Title: PC 18:0_20:0

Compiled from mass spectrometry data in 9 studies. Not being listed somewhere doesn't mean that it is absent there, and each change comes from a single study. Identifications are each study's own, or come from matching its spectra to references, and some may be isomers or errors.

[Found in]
* blood plasma (Homo sapiens); 2 studies
* MDA-MB-231 cells (Homo sapiens); 1 study
* MCF-7 cells (Homo sapiens); 1 study
* T-47D cells (Homo sapiens); 1 study
* A549 cells (Homo sapiens); 1 study
* bone marrow-derived macrophages (Mus musculus); 1 study
* liver (Mus musculus); 1 study
* embryonic fibroblasts (Mus musculus); 1 study
* white adipose tissue (Myotis lucifugus); 1 study

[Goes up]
* bone marrow-derived macrophages from male C57BL/6J mice | acetylated LDL preload vs untreated | 1.9-fold (n=4)
* bone marrow-derived macrophages from male C57BL/6J mice | TLR3 ligand (48 h) vs untreated | 3.5-fold (n=4)
* bone marrow-derived macrophages from male C57BL/6J mice | TLR4 ligand (48 h) vs untreated | 1.9-fold (n=4)
* bone marrow-derived macrophages differentiated in culture from C57BL/6J mice | TLR3 ligand (24 h) vs untreated | 2.3-fold (n=4)
* bone marrow-derived macrophages differentiated in culture from C57BL/6J mice | TLR4 ligand (24 h) vs untreated | 1.6-fold (n=4)
* bone marrow-derived macrophages differentiated in culture from C57BL/6J mice | TLR3 ligand (48 h) vs untreated | 2.9-fold (n=4)
* bone marrow-derived macrophages differentiated in culture from C57BL/6J mice | TLR4 ligand (48 h) vs untreated | 1.9-fold (n=4)
* bone marrow-derived macrophages from C57BL/6J mice | TLR3 ligand (48 h) vs untreated, wild type | 3.3-fold (n=3)
* bone marrow-derived macrophages from C57BL/6J mice | TLR4 ligand (48 h) vs untreated, wild type | 1.7-fold (n=4)
* bone marrow-derived macrophages from C57BL/6J mice | TLR3 ligand (48 h) vs untreated | 2.9-fold (n=4)
* bone marrow-derived macrophages from C57BL/6J mice, wild-type | interferon-gamma vs untreated | 1.9-fold (n=4)
* bone marrow-derived macrophages from C57BL/6J mice, wild-type | TLR3 ligand vs untreated | 2.4-fold (n=4)

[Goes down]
* bone marrow-derived macrophages from male C57BL/6J mice | TLR4 ligand (48 h) vs no ligand, both preloaded with acetylated LDL | quantified only in AcLDL only (n=4)
* bone marrow-derived macrophages from C57BL/6J mice, IFNAR knockout | TLR4 ligand vs untreated, in IFNAR knockout cells | 1.6-fold (n=4)